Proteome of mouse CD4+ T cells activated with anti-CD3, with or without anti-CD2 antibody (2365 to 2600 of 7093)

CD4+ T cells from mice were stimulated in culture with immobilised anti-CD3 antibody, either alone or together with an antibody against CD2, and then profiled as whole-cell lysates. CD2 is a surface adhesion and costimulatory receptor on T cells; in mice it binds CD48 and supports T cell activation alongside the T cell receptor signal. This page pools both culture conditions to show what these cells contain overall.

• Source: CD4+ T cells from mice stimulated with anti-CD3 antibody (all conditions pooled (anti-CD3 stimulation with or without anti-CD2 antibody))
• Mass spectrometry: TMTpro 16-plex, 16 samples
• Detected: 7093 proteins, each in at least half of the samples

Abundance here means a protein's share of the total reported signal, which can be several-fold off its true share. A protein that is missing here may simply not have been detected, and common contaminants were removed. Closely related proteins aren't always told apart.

gene	protein	abundance (ppm)
Fam107b	Protein FAM107B	110
Xpc	DNA repair protein complementing XP-C cells homolog	110
Nhp2	H/ACA ribonucleoprotein complex subunit 2	110
Anxa4	Annexin A4	110
Ints6	Integrator complex subunit 6	110
Fhl1	Four and a half LIM domains protein 1	110
Bax	Apoptosis regulator BAX	110
Chmp1b2	Charged multivesicular body protein 1B2	110
Ints10	Integrator complex subunit 10	110
Rbck1	RanBP-type and C3HC4-type zinc finger-containing protein 1	110
Lrrc8c	Volume-regulated anion channel subunit LRRC8C	110
Utp3	Something about silencing protein 10	110
Casp6	Caspase-6	110
Stat2	Signal transducer and activator of transcription 2	110
Lgals3bp	Galectin-3-binding protein	110
Pelp1	Proline-, glutamic acid- and leucine-rich protein 1	110
Sel1l	Protein sel-1 homolog 1	110
Stk39	STE20/SPS1-related proline-alanine-rich protein kinase	110
Nudcd1	NudC domain-containing protein 1	110
Slc25a1	Tricarboxylate transport protein, mitochondrial	110
Mapkapk3	MAP kinase-activated protein kinase 3	110
Taf4	TATA-box binding protein associated factor 4	110
Tasor	Protein TASOR	110
Golga2	Golgin subfamily A member 2	110
Prmt3	Protein arginine N-methyltransferase 3	110
Cwc15	Spliceosome-associated protein CWC15 homolog	110
Galk1	Galactokinase	110
Lsm2	U6 snRNA-associated Sm-like protein LSm2	110
Rnps1	RNA-binding protein with serine-rich domain 1	110
Timm9	Mitochondrial import inner membrane translocase subunit Tim9	110
Skic3	Superkiller complex protein 3	110
Trex1	Three-prime repair exonuclease 1	110
Smarcd1	SWI/SNF-related matrix-associated actin-dependent regulator of chromatin subfamily D member 1	110
Gtf3c4	General transcription factor 3C polypeptide 4	110
Tnpo2	Transportin-2	110
Anapc4	Anaphase-promoting complex subunit 4	110
Upf2	Regulator of nonsense transcripts 2	110
Arl8b	ADP-ribosylation factor-like protein 8B	110
Cnot2	CCR4-NOT transcription complex subunit 2	110
Ubxn7	UBX domain-containing protein 7	110
Mrpl45	Large ribosomal subunit protein mL45	110
Pgrmc1	Membrane-associated progesterone receptor component 1	110
Pik3r4	Phosphoinositide 3-kinase regulatory subunit 4	110
Hmbs	Porphobilinogen deaminase	110
Sap130	Histone deacetylase complex subunit SAP130	110
Vat1	Synaptic vesicle membrane protein VAT-1 homolog	110
Map2k4	Dual specificity mitogen-activated protein kinase kinase 4	110
Cope	Coatomer subunit epsilon	110
Nol10	Nucleolar protein 10	110
Nt5e	5'-nucleotidase	110
Selenoh	Selenoprotein H	110
Slfn2	Schlafen family member 2	110
Ndufaf7	Protein arginine methyltransferase NDUFAF7, mitochondrial	110
Abcf3	ATP-binding cassette sub-family F member 3	110
Gm2a	Ganglioside GM2 activator	110
Nudt9	ADP-ribose pyrophosphatase, mitochondrial	110
Ino80	Chromatin-remodeling ATPase INO80	110
Scamp3	Secretory carrier-associated membrane protein 3	110
Ubfd1	Ubiquitin domain-containing protein UBFD1	110
Mrpl11	Large ribosomal subunit protein uL11m	110
Vipas39	Spermatogenesis-defective protein 39 homolog	110
Gstk1	Glutathione S-transferase kappa 1	110
Npm3	Nucleoplasmin-3	110
Ube2h	Ubiquitin-conjugating enzyme E2 H	110
Ccdc6	Coiled-coil domain-containing protein 6	110
Pigs	GPI-anchor transamidase component PIGS	110
Rexo4	RNA exonuclease 4	110
Acbd3	Golgi resident protein GCP60	110
Gtf3c3	General transcription factor IIIC, polypeptide 3	110
Carmil2	Capping protein, Arp2/3 and myosin-I linker protein 2	110
Sephs1	Selenide, water dikinase 1	110
Nop10	H/ACA ribonucleoprotein complex subunit 3	110
Cdc23	Cell division cycle protein 23 homolog	110
Elf2	ETS-related transcription factor Elf-2	110
Mavs	Mitochondrial antiviral-signaling protein	110
Larp4b	La-related protein 4B	110
Ibtk	Inhibitor of Bruton tyrosine kinase	110
Ptcd2	Pentatricopeptide repeat-containing protein 2, mitochondrial	110
Lamp2	Lysosome-associated membrane glycoprotein 2	110
Eif3k	Eukaryotic translation initiation factor 3 subunit K	110
Ndufs6	NADH dehydrogenase [ubiquinone] iron-sulfur protein 6, mitochondrial	110
Cops8	COP9 signalosome complex subunit 8	110
Ubr7	Putative E3 ubiquitin-protein ligase UBR7	110
Lrpap1	Alpha-2-macroglobulin receptor-associated protein	110
Kdm3a	Lysine-specific demethylase 3A	110
Gfm2	Ribosome-releasing factor 2, mitochondrial	110
Pycr3	Pyrroline-5-carboxylate reductase 3	110
Topbp1	DNA topoisomerase 2-binding protein 1	110
Gripap1	GRIP1-associated protein 1	110
Kdm2a	Lysine-specific demethylase 2A	110
Acox3	Peroxisomal acyl-coenzyme A oxidase 3	110
Rcn2	Reticulocalbin-2	110
Lad1	Ladinin-1	110
Dap3	Small ribosomal subunit protein mS29	110
Psme3ip1	PSME3-interacting protein	110
Prrc2b	Protein PRRC2B	110
Kif22	Kinesin-like protein KIF22	110
Pars2	Probable proline--tRNA ligase, mitochondrial	110
Dnajc1	DnaJ homolog subfamily C member 1	110
Setdb1	Histone-lysine N-methyltransferase SETDB1	110
Gm20441	glutathione transferase	110
Ptpn7	Tyrosine-protein phosphatase non-receptor type 7	110
Rbl1	Retinoblastoma-like protein 1	110
Ppp2r5a	Serine/threonine-protein phosphatase 2A 56 kDa regulatory subunit alpha isoform	110
Asah1	Acid ceramidase	110
Slfn5	Schlafen family member 5	110
Ggct	Gamma-glutamylcyclotransferase	110
Pold2	DNA polymerase delta subunit 2	110
Brd2	Bromodomain-containing protein 2	110
Rabgap1	Rab GTPase-activating protein 1	110
Dnaja3	DnaJ homolog subfamily A member 3, mitochondrial	110
Pcnp	PEST proteolytic signal-containing nuclear protein	110
Fhod1	FH1/FH2 domain-containing protein 1	110
Rasgrp2	RAS guanyl-releasing protein 2	110
Htt	Huntingtin	110
Acap2	Arf-GAP with coiled-coil, ANK repeat and PH domain-containing protein 2	110
Srpk1	SRSF protein kinase 1	110
Rer1	Protein RER1	110
Mlh1	DNA mismatch repair protein Mlh1	110
Gns	N-acetylglucosamine-6-sulfatase	110
Dok2	Docking protein 2	110
Rrp15	RRP15-like protein	110
Ndufa13	NADH dehydrogenase [ubiquinone] 1 alpha subcomplex subunit 13	110
Arap1	Arf-GAP with Rho-GAP domain, ANK repeat and PH domain-containing protein 1	110
Ppm1b	Protein phosphatase 1B	110
Ints5	Integrator complex subunit 5	110
Csnk1d	Casein kinase I isoform delta	110
Vps29	Vacuolar protein sorting-associated protein 29	110
Txndc12	Thioredoxin domain-containing protein 12	110
Med23	Mediator of RNA polymerase II transcription subunit 23	110
Dnajc11	DnaJ homolog subfamily C member 11	110
Cux1	Homeobox protein cut-like	110
Gsk3b	Glycogen synthase kinase-3 beta	110
Rps6ka5	Ribosomal protein S6 kinase alpha-5	110
Znf207	BUB3-interacting and GLEBS motif-containing protein ZNF207	110
Fundc2	FUN14 domain-containing protein 2	110
Nom1	Nucleolar MIF4G domain-containing protein 1	110
Ndc80	Kinetochore protein NDC80 homolog	110
Slc25a13	Electrogenic aspartate/glutamate antiporter SLC25A13, mitochondrial	110
Vezf1	Vascular endothelial zinc finger 1	110
Rab21	Ras-related protein Rab-21	110
Paip2	Polyadenylate-binding protein-interacting protein 2	110
Psmg1	Proteasome assembly chaperone 1	110
Mrpl39	Large ribosomal subunit protein mL39	110
Mms19	MMS19 nucleotide excision repair protein homolog	110
Dnajc19	Mitochondrial import inner membrane translocase subunit TIM14	110
Prpf38a	Pre-mRNA-splicing factor 38A	110
Rab5b	Ras-related protein Rab-5B	110
Ube2j1	Ubiquitin-conjugating enzyme E2 J1	110
Syf2	Pre-mRNA-splicing factor SYF2	110
Pfdn1	Prefoldin subunit 1	110
Strn4	Striatin-4	110
Mtmr1	Phosphatidylinositol-3-phosphate phosphatase MTMR1	110
Ctsa	Lysosomal protective protein	110
Sec11c	Signal peptidase complex catalytic subunit SEC11C	110
Cog4	Conserved oligomeric Golgi complex subunit 4	110
Rnf2	E3 ubiquitin-protein ligase RING2	110
Exosc5	Exosome complex component RRP46	110
Pef1	Peflin	110
Birc2	Baculoviral IAP repeat-containing protein 2	110
Csnk1a1	Casein kinase I isoform alpha	110
Arf6	ADP-ribosylation factor 6	110
Anxa1	Annexin A1	110
Sidt2	SID1 transmembrane family member 2	100
Clns1a	Methylosome subunit pICln	100
Psmd7	26S proteasome non-ATPase regulatory subunit 7	100
Aven	Cell death regulator Aven	100
Rnf113a2	Ring finger protein 113A2	100
Inpp1	Inositol polyphosphate 1-phosphatase	100
Cep57	Centrosomal protein of 57 kDa	100
Prpf39	Pre-mRNA-processing factor 39	100
Bud31	Protein BUD31 homolog	100
Vta1	Vacuolar protein sorting-associated protein VTA1 homolog	100
Pdhx	Pyruvate dehydrogenase protein X component, mitochondrial	100
Galnt1	Polypeptide N-acetylgalactosaminyltransferase 1	100
Setd2	Histone-lysine N-methyltransferase SETD2	100
Triobp	TRIO and F-actin-binding protein	100
Eif4e	Eukaryotic translation initiation factor 4E	100
Sephs2	Selenide, water dikinase 2	100
Spart	Spartin	100
Baiap2	BAR/IMD domain-containing adapter protein 2	100
Cd2	T-cell surface antigen CD2	100
Rab4b	Ras-related protein Rab-4B	100
Mcu	Calcium uniporter protein, mitochondrial	100
Stn1	CST complex subunit STN1	100
Pcid2	PCI domain-containing protein 2	100
Cyld	Ubiquitin carboxyl-terminal hydrolase CYLD	100
Chd1l	Chromodomain-helicase-DNA-binding protein 1-like	100
Zwint	Outer kinetochore KNL1 complex subunit ZWINT	100
Manf	Mesencephalic astrocyte-derived neurotrophic factor	100
Exoc2	Exocyst complex component 2	100
Trmt5	tRNA (guanine(37)-N(1))-methyltransferase	100
Msh3	DNA mismatch repair protein Msh3	100
Polr1c	DNA-directed RNA polymerases I and III subunit RPAC1	100
Mtpap	Poly(A) RNA polymerase, mitochondrial	100
Sdr39u1	Epimerase family protein SDR39U1	100
Mtmr12	Myotubularin-related protein 12	100
Nr3c1	Glucocorticoid receptor	100
Cep192	Centrosomal protein 192	100
Runx1	Runt-related transcription factor 1	100
Wac	WW domain-containing adapter protein with coiled-coil	100
Snap29	Synaptosomal-associated protein 29	100
Cbx1	Chromobox protein homolog 1	100
Sema4d	Semaphorin-4D	100
Elob	Elongin-B	100
Psmd9	26S proteasome non-ATPase regulatory subunit 9	100
Chmp1a	Charged multivesicular body protein 1a	100
Ttf1	Transcription termination factor 1	100
Wdr74	WD repeat-containing protein 74	100
Nemp1	Nuclear envelope integral membrane protein 1	100
Znf281	Zinc finger protein 281	100
Gbe1	1,4-alpha-glucan-branching enzyme	100
Lsm6	U6 snRNA-associated Sm-like protein LSm6	100
Copz1	Coatomer subunit zeta-1	100
Rtn4	Reticulon-4	100
Gramd4	GRAM domain-containing protein 4	100
Gorasp2	Golgi reassembly-stacking protein 2	100
Trappc3	Trafficking protein particle complex subunit 3	100
Polr2h	DNA-directed RNA polymerases I, II, and III subunit RPABC3	100
Ehd4	EH domain-containing protein 4	100
Rps26	Small ribosomal subunit protein eS26	100
Phf2	Lysine-specific demethylase PHF2	100
Ufd1	Ubiquitin recognition factor in ER-associated degradation protein 1	100
Mydgf	Myeloid-derived growth factor	100
Wiz	Widely-interspaced zinc finger motifs	100
Sar1a	Small COPII coat GTPase SAR1A	100
Ndufv3	NADH:ubiquinone oxidoreductase core subunit V3	100
Mcur1	Mitochondrial calcium uniporter regulator 1	100
Znf800	Zinc finger protein 800	100
Hltf	Helicase-like transcription factor	100
Cdca7l	Cell division cycle-associated 7-like protein	100
Mdp1	Magnesium-dependent phosphatase 1	100
Sqor	Sulfide:quinone oxidoreductase, mitochondrial	100
Mesd	LRP chaperone MESD	100
Tsc22d4	TSC22 domain family protein 4	100
Ppox	Protoporphyrinogen oxidase	100